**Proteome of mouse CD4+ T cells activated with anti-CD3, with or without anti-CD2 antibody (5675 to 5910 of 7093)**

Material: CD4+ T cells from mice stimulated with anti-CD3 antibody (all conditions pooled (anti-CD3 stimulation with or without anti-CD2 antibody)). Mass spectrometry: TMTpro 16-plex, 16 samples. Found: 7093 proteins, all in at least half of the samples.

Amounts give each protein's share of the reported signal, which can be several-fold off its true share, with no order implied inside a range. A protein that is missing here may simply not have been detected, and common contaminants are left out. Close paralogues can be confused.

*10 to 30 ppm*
Gene,Protein
2410004B18Rik,UPF0690 protein C1orf52 homolog
4930523C07Rik,RIKEN cDNA 4930523C07 gene
9930111J21Rik2,RIKEN cDNA 9930111J21 gene 2
Abhd14b,Putative protein-lysine deacylase ABHD14B
Abhd17c,Alpha/beta hydrolase domain-containing protein 17C
Adat1,tRNA-specific adenosine deaminase 1
Adat3,Probable inactive tRNA-specific adenosine deaminase-like protein 3
Agpat1,1-acyl-sn-glycerol-3-phosphate acyltransferase alpha
Agpat5,1-acyl-sn-glycerol-3-phosphate acyltransferase epsilon
Ahsa2,Activator of 90 kDa heat shock protein ATPase homolog 2
Aldh1l1,Cytosolic 10-formyltetrahydrofolate dehydrogenase
Alox12,Polyunsaturated fatty acid lipoxygenase ALOX12
Ap3m2,AP-3 complex subunit mu-2
Ap5z1,AP-5 complex subunit zeta-1
Arg1,Arginase-1
Arhgef3,Rho guanine nucleotide exchange factor 3
Armc7,Armadillo repeat-containing protein 7
Armh3,Armadillo-like helical domain-containing protein 3
Arnt,Aryl hydrocarbon receptor nuclear translocator
Asb6,Ankyrin repeat and SOCS box protein 6
Asdurf,Asnsd1 upstream reading frame
Asf1a,Histone chaperone ASF1A
Atf2,Cyclic AMP-dependent transcription factor ATF-2
Atraid,All-trans retinoic acid-induced differentiation factor
Atxn1,Ataxin-1
Aurka,Aurora kinase A
Bcr,Breakpoint cluster region protein
Bdp1,Transcription factor TFIIIB component B'' homolog
Bicral,BRD4-interacting chromatin-remodeling complex-associated protein-like
Bloc1s2,Biogenesis of lysosome-related organelles complex 1 subunit 2
Bltp1,Bridge-like lipid transfer protein family member 1
Brip1,Fanconi anemia group J protein homolog
Camp,Cathelicidin antimicrobial peptide
Casp2,Caspase-2
Casp4,Caspase-4
Ccny,Cyclin-Y
Ccsap,"Centriole, cilia and spindle-associated protein"
Cd160,CD160 antigen
Cd200,OX-2 membrane glycoprotein
Cd79b,B-cell antigen receptor complex-associated protein beta chain
Cdkn2c,Cyclin-dependent kinase 4 inhibitor C
Cenpl,Centromere protein L
Cenpu,Centromere protein U
Cep131,Centrosomal protein of 131 kDa
Cep63,Centrosomal protein of 63 kDa
Cep68,Centrosomal protein of 68 kDa
Cfap36,Cilia- and flagella-associated protein 36
Cfap418,Cilia- and flagella-associated protein 418
Chchd7,Coiled-coil-helix-coiled-coil-helix domain-containing protein 7
Chek1,Serine/threonine-protein kinase Chk1
Clcn7,H(+)/Cl(-) exchange transporter 7
Cmc2,COX assembly mitochondrial protein 2 homolog
Cmip,C-Maf-inducing protein
Cmtm7,CKLF-like MARVEL transmembrane domain-containing protein 7
Commd5,COMM domain-containing protein 5
Creg1,Protein CREG1
Ctsl,Procathepsin L
Custos,Protein CUSTOS
Cyp2s1,Cytochrome P450 2S1
Daam2,Disheveled-associated activator of morphogenesis 2
Dclre1c,Protein artemis
Dhrs13,Dehydrogenase/reductase SDR family member 13
Dnajb2,DnaJ homolog subfamily B member 2
Dst,Dystonin
Dusp3,Dual specificity protein phosphatase 3
Eif4ebp2,Eukaryotic translation initiation factor 4E-binding protein 2
Elane,Neutrophil elastase
Ercc5,DNA excision repair protein ERCC-5
Eri3,ERI1 exoribonuclease 3
Fam234a,Protein FAM234A
Fbxo33,F-box only protein 33
Fig4,Polyphosphoinositide phosphatase
Fignl1,Fidgetin-like protein 1
Flvcr1,Choline/ethanolamine transporter FLVCR1
Foxj3,Forkhead box protein J3
Frmd6,FERM domain-containing protein 6
Fzr1,Fizzy-related protein homolog
Galnt6,Polypeptide N-acetylgalactosaminyltransferase 6
Gga2,ADP-ribosylation factor-binding protein GGA2
Gp1bb,Platelet glycoprotein Ib beta chain
Gpx3,Glutathione peroxidase 3
Grcc10,Protein C10
Gsta4,Glutathione S-transferase A4
H2-Q8,"H-2 class I histocompatibility antigen, Q8 alpha chain"
Hdac10,Polyamine deacetylase HDAC10
Hdac4,Histone deacetylase 4
Hdac5,Histone deacetylase 5
Hdhd2,Haloacid dehalogenase-like hydrolase domain-containing protein 2
Hip1,Huntingtin-interacting protein 1
Hsbp1,Heat shock factor-binding protein 1
Ifi208,Interferon-activable protein 208
Ifnar2,Interferon alpha/beta receptor 2
Igsf8,Immunoglobulin superfamily member 8
Il12rb1,Interleukin-12 receptor subunit beta-1
Ino80c,INO80 complex subunit C
Inppl1,"Phosphatidylinositol 3,4,5-trisphosphate 5-phosphatase 2"
Ints15,Integrator complex subunit 15
Itm2c,Integral membrane protein 2C
Jmjd6,Bifunctional arginine demethylase and lysyl-hydroxylase JMJD6
Kdm5b,Lysine-specific demethylase 5B
Kidins220,Kinase D-interacting substrate of 220 kDa
Kif16b,Kinesin-like protein KIF16B
Kif18b,Kinesin-like protein KIF18B
Kit,Mast/stem cell growth factor receptor Kit
Klhl11,Kelch-like protein 11
Klhl6,Kelch-like protein 6
Klrk1,NKG2-D type II integral membrane protein
Knop1,Lysine-rich nucleolar protein 1
Lcmt2,tRNA wybutosine-synthesizing protein 4
Limk1,LIM domain kinase 1
Lmtk2,Serine/threonine-protein kinase LMTK2
Lrrc42,Leucine-rich repeat-containing protein 42
Ltbp1,Latent-transforming growth factor beta-binding protein 1
Maml2,Mastermind like transcriptional coactivator 2
Map2k5,Dual specificity mitogen-activated protein kinase kinase 5
Marchf7,E3 ubiquitin-protein ligase MARCHF7
Mast4,Microtubule-associated serine/threonine-protein kinase 4
Mbp,Myelin basic protein
Me1,NADP-dependent malic enzyme
Med11,Mediator of RNA polymerase II transcription subunit 11
Mettl5,rRNA N(6)-adenosine-methyltransferase METTL5
Mfsd1,Lysosomal dipeptide transporter MFSD1
Mgme1,Mitochondrial genome maintenance exonuclease 1
Mindy2,Ubiquitin carboxyl-terminal hydrolase MINDY-2
Mlh3,MutL homolog 3
Mlkl,Mixed lineage kinase domain-like protein
Mllt10,Protein AF-10
Mmab,Corrinoid adenosyltransferase MMAB
Mpv17,Mitochondrial inner membrane protein Mpv17
Mrm1,"rRNA methyltransferase 1, mitochondrial"
Msl2,E3 ubiquitin-protein ligase MSL2
Mterf1a/Mterf1b,"Transcription termination factor 1a, mitochondrial"
Mterf4,"Transcription termination factor 4, mitochondrial"
Mthfsd,Methenyltetrahydrofolate synthase domain-containing protein
Mtmr14,"Phosphatidylinositol-3,5-bisphosphate 3-phosphatase MTMR14"
Myh7b,Myosin-7B
N4bp1,NEDD4-binding protein 1
Nabp2,SOSS complex subunit B1
Nadsyn1,Glutamine-dependent NAD(+) synthetase
Nck2,Cytoplasmic protein NCK2
Ndel1,Nuclear distribution protein nudE-like 1
Neu1,Sialidase-1
Nfkbie,NF-kappa-B inhibitor epsilon
Nhej1,Non-homologous end-joining factor 1
Nlrc5,Protein NLRC5
Nmnat1,Nicotinamide/nicotinic acid mononucleotide adenylyltransferase 1
Nrp2,Neuropilin-2
Pdcl,Phosducin-like protein
Pde6d,"Retinal rod rhodopsin-sensitive cGMP 3',5'-cyclic phosphodiesterase subunit delta"
Pdlim7,PDZ and LIM domain protein 7
Pdxp,Chronophin
Pex6,Peroxisomal ATPase PEX6
Pim1,Serine/threonine-protein kinase pim-1
Pnkd,Paroxysmal nonkinesiogenic dyskinesia
Polk,DNA polymerase kappa
Polr2f,"DNA-directed RNA polymerases I, II, and III subunit RPABC2"
Ppp1r13b,Apoptosis-stimulating of p53 protein 1
Ppp6r2,Serine/threonine-protein phosphatase 6 regulatory subunit 2
Prkag2,5'-AMP-activated protein kinase subunit gamma-2
Psrc1,Proline/serine-rich coiled-coil protein 1
Q91V76,Ester hydrolase C11orf54 homolog
Q9CRW3,UPF0538 protein C2orf76 homolog
R3hdm4,R3H domain-containing protein 4
Rab23,Ras-related protein Rab-23
Rab4a,Ras-related protein Rab-4A
Rasgrp1,RAS guanyl-releasing protein 1
Rbm48,RNA-binding protein 48
Rbmx2,"RNA-binding motif protein, X-linked 2"
Renbp,N-acylglucosamine 2-epimerase
Rex1bd,Required for excision 1-B domain-containing protein
Rft1,Man(5)GlcNAc(2)-PP-dolichol translocation protein RFT1
Rgs1,Regulator of G-protein signaling 1
Rimoc1,RAB7A-interacting MON1-CCZ1 complex subunit 1
Rsbn1l,Round spermatid basic protein 1-like
Rttn,Rotatin
Samd9l,Sterile alpha motif domain-containing protein 9-like
Sap30,Histone deacetylase complex subunit SAP30
Sec14l1,SEC14-like protein 1
Setd1b,Histone-lysine N-methyltransferase SETD1B
Sft2d2,Vesicle transport protein SFT2B
Sh3rf1,E3 ubiquitin-protein ligase SH3RF1
Shfl,Shiftless antiviral inhibitor of ribosomal frameshifting protein homolog
Sirt5,"NAD-dependent protein deacylase sirtuin-5, mitochondrial"
Slc12a9,Solute carrier family 12 member 9
Slc2a6,"Solute carrier family 2, facilitated glucose transporter member 6"
Snapc4,snRNA-activating protein complex subunit 4
Snapc5,snRNA-activating protein complex subunit 5
Spag5,Sperm-associated antigen 5
Spint2,Kunitz-type protease inhibitor 2
Stk25,Serine/threonine-protein kinase 25
Suv39h2,Histone-lysine N-methyltransferase SUV39H2
Tab3,TGF-beta-activated kinase 1 and MAP3K7-binding protein 3
Tagap,T-cell activation Rho GTPase-activating protein
Tax1bp3,Tax1-binding protein 3
Tbc1d20,TBC1 domain family member 20
Tbc1d4,TBC1 domain family member 4
Tchh,Trichohyalin
Tdg,G/T mismatch-specific thymine DNA glycosylase
Terf1,Telomeric repeat-binding factor 1
Thbs4,Thrombospondin-4
Them4,Acyl-coenzyme A thioesterase THEM4
Tjap1,Tight junction-associated protein 1
Tk2,"Thymidine kinase 2, mitochondrial"
Tmco4,Transmembrane and coiled-coil domain-containing protein 4
Tmem167b,Protein kish-B
Tmem245,Transmembrane protein 245
Tmem263,Transmembrane protein 263
Tmem59,Transmembrane protein 59
Tmem63a,Mechanosensitive cation channel TMEM63A
Tmem97,Sigma intracellular receptor 2
Trappc5,Trafficking protein particle complex subunit 5
Trim26,Tripartite motif-containing protein 26
Trim41,E3 ubiquitin-protein ligase TRIM41
Tsen34,tRNA-splicing endonuclease subunit Sen34
Ttc14,Tetratricopeptide repeat protein 14
Ttn,Titin
Tvp23b,Golgi apparatus membrane protein TVP23 homolog B
Twnk,Twinkle mtDNA helicase
Ube2g1,Ubiquitin-conjugating enzyme E2 G1
Unc13b,Protein unc-13 homolog B
Urgcp,Up-regulator of cell proliferation
Vamp4,Vesicle-associated membrane protein 4
Vps37a,Vacuolar protein sorting-associated protein 37A
Washc3,WASH complex subunit 3
Wdr47,WD repeat-containing protein 47
Zbtb2,Zinc finger and BTB domain containing 2
Zbtb21,Zinc finger and BTB domain containing 21
Zcrb1,Zinc finger CCHC-type and RNA-binding motif-containing protein 1
Zeb1,Zinc finger E-box-binding homeobox 1
Zfp362,Zinc finger protein 362
Zfp809,Zinc finger protein 809
Zfp820,Zinc finger protein 820
Zfpl1,Zinc finger protein-like 1
Znf276,Zinc finger protein 276
Znf639,Zinc finger protein 639
Zzz3,ZZ-type zinc finger-containing protein 3